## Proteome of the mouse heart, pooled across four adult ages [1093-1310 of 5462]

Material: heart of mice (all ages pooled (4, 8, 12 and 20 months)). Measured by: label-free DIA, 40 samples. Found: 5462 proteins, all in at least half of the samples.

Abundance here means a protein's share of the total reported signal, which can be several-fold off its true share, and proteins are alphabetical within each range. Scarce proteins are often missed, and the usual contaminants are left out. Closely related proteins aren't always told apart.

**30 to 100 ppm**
Abat
Acat2
Actn1
Acy3
Acyp1
Agpat3
Akr1a1
Akr1e2
Amacr
Ank2
Anxa11
Anxa7
Apoe
Armc1
Arpc1a
Arpp19
As3mt
Asph
Atp6v1a
Atpaf2
B2m
Bag2
Blmh
Blvrb
Bpnt1
Bri3bp
Btf3l4
Bzw2
Cbr2
Ccdc90b
Cdv3
Cep170b
Ces3a
Clic1
Cmc1
Coa6
Coa7
Cops4
Cops6
Cops8
Coq5
Cox7a2l
Crk
Cst3
Ctnna3
Cyb5r1
Dars1
Dazap1
Ddb1
Ddx5
Dguok
Dhodh
Diablo
Dmac1
Dmac2l
Dnaja4
Dnajc19
Dpep1
Dusp3
Dut
Eif1
Eif2s1
Eif3b
Eif3j1/Eif3j2
Emb
Eml1
Eml2
Ezr
Fah
Fbln5
Fbn2
Fkbp2
Fkbp4
G3bp1
Ganab
Gart
Git1
Gnas
Gpd2
Gprasp1
Gps1
Gsr
Gss
Gstz1
Gykl1
H2-D1
Hdgf
Hdlbp
Higd1a
Hnrnpc
Hras
Hrg
Hspa4l
Htra2
Ighv1-42
Igkv10-96
Igkv3-7
Impa1
Itga6
Kars1
Lama4
Lamtor2
Lcp1
Lman1
Lmnb2
Lmod2
Lpp
Lypla2
Lyrm7
Lzic
Map7d1
Mapk14
Mapk8ip3
Mien1
Mrpl11
Mt1
Mtatp6
Myadm
Myh9
Myl1
Napa
Ndufaf4
Nt5dc3
Nudt2
Ola1
Otub1
Oxsr1
Pabpc1
Pakap
Pam16
Pcbd2
Pcyox1
Pcyt2
Pgk2
Pitrm1
Plp2
Pmm2
Pnp
Pon3
Popdc1
Por
Ppbp
Ppfibp2
Ppm1b
Ppm1f
Ppp1r14c
Ppp3ca
Ppt1
Prelp
Prkag1
Psmb7
Psmc2
Psmc4
Psmc5
Psmc6
Psmd1
Psmd11
Psmd13
Psmd14
Psmd2
Psmd8
Psme2
Pts
Rab6a
Rbm3
Rdx
Rhot1
Rnpep
Rpl10
Rpl13a
Rpl18a
Rpl24
Rpl7
Rpl9
Rps11
Rps29
Rtcb
Scarb2
Septin2
Serpinf2
Sfpq
Sh3bgrl
Sh3bgrl3
Skic8
Slc12a7
Slc25a42
Snx5
Speg
Sri
Srsf7
Stx12
Stx7
Surf4
Syngr1
Sypl1
Tbca
Tigar
Timm50
Tmed2
Tmem126a
Tmem160
Tmem205
Tmem256
Tmsb4x
Tmx4
Tomm70
Tpd52l2
Trappc3
Ttc38
Tubb2a
Tubb4a
Txnrd1
Ube2b
Unc45b
Uqcc5
Vps16
Vwa5a
Zyx